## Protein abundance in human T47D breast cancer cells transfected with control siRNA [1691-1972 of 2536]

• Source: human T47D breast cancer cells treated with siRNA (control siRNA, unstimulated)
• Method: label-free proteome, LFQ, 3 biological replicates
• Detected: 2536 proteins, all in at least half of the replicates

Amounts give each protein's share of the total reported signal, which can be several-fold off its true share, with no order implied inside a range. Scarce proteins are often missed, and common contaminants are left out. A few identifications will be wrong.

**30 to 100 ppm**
• ABCF3
• ABRACL
• ACBD5
• ADD1
• ADGRE5
• ADPRS
• AKR1C3
• ALDH5A1
• ALDH6A1
• AMPD2
• ANAPC7
• ANXA11
• ANXA8/ANXA8L1
• AQR
• ARF5
• ARIH1
• ARL2
• ASF1B
• ATG3
• ATP6V0A1
• ATP6V1C1
• ATP6V1G1/ATP6V1G2
• ATP6V1H
• BAG3
• BAIAP2
• BAIAP2L1
• BAX
• BCAT2
• BCLAF1
• C11orf54
• CARHSP1
• CARS2
• CCDC51
• CD59
• CD9
• CDC27
• CDC5L
• CDK4
• CDK5RAP3
• CHTOP
• CLPTM1
• CNPY3
• COMT
• COPG2
• CORO7/PAM16
• CPSF3
• CSNK1A1
• CSRP2
• CSTF1
• CTBP2
• CUL3
• CUL5
• CYB5A
• DAG1
• DARS2
• DBR1
• DBT
• DCTN4
• DCUN1D5
• DDX18
• DHX16
• DHX30
• DHX36
• DNAAF5
• DOHH
• DPM1
• DSG2
• DUSP12
• DUSP23
• EIF4E2
• EIF4G3
• ELP3
• EPS8L2
• EXOC2
• EXOC4
• EXOC7
• EXOSC10
• FAHD1
• FDXR
• FKBP8
• FKBP9
• FLAD1
• FN3K
• FN3KRP
• FNTA
• FXR1
• FXR2
• GALE
• GLUL
• GMFB
• GMPPA
• GNS
• GOLGA2
• GSDME
• GTF3C4
• HACL1
• HARS2
• HDGFL2
• HEATR5A
• HEBP1
• HERC4
• HEXB
• HGH1
• HMGCL
• HMGCS1
• HNRNPH2
• HSD17B12
• HSPBP1
• HTRA2
• IKBIP
• INF2
• INPPL1
• ISG15
• KIF4A
• KPNA6
• LAMB1
• LARS2
• LIG1
• LPP
• LRRFIP1
• LSM1
• LSM4
• LSM6
• LYPLA2
• M6PR
• MAN2A1
• MAT2B
• ME2
• MEPCE
• MMS19
• MOGS
• MOSPD2
• MRPL14
• MRPL16
• MRPL17
• MRPL19
• MRPL24
• MRPL38
• MRPL41
• MRPL48
• MRPL49
• MRPL50
• MRPL53
• MRPS23
• MRPS9
• MSH2
• MTCH1
• MTCH2
• MTREX
• MTX2
• NAA25
• NAPG
• NARS2
• NBAS
• NCAPG2
• NDRG2
• NDUFA2
• NDUFAF2
• NDUFB1
• NFU1
• NIF3L1
• NIPSNAP2
• NT5C3A
• NUDCD2
• NUP160
• NUP188
• OXA1L
• PAPOLA
• PHOSPHO1
• PICALM
• PITPNA
• PLCB3
• PLPBP
• POLDIP3
• POLE3
• POP1
• PPIL3
• PPOX
• PPP6C
• PPT1
• PRC1
• PREPL
• PRIM2
• PRKAA1
• PRKCI
• PRPF3
• PRXL2A
• PSPH
• PTER
• PTRH2
• PXN
• QKI
• RAB18
• RAB34
• RAB3GAP1
• RAB3GAP2
• RAB6A
• RAB9A
• RALY
• RBX1
• RNF40
• RPRD1A
• RPS6KA1
• RTCA
• SAAL1
• SCO1
• SCYL1
• SDHC
• SEC23IP
• SEPTIN10
• SETD7
• SH3BGRL3
• SH3KBP1
• SIN3A
• SLC12A2
• SLC39A10
• SMAP1
• SMARCC2
• SMARCE1
• SMCHD1
• SMPD4
• SNAP29
• SNW1
• SNX27
• SORBS2
• SPCS1
• SRA1
• STIM1
• STRN
• STUB1
• STXBP3
• SUCLG1
• TCAF1
• TIMM9
• TKFC
• TM9SF4
• TMEM165
• TMEM214
• TOMM5
• TOR1AIP2
• TPMT
• TRIM29
• TRIP6
• TUBGCP2
• TXLNG
• UBE2T
• UBFD1
• UBL4A
• UBXN4
• VAMP8
• WDHD1
• WDR5
• WDR70
• WDR82
• YAP1
• YTHDC2
• ZC3H15
• ZC3HAV1
• ZPR1

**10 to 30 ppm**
• ACYP1
• CARMIL1
• CIAO2B
• CPOX
• DHCR7
• DKC1
• DYNLL1
• EPB41L1
• EPN1
• FAHD2A
• FOXK1
• GLB1
• GLMN
• ISOC1
• ITPR3
• KPNA4
• MMAB
• NELFE
• PELP1
• PIK3C2A
• POLA1
• RRP12
• ZNRD2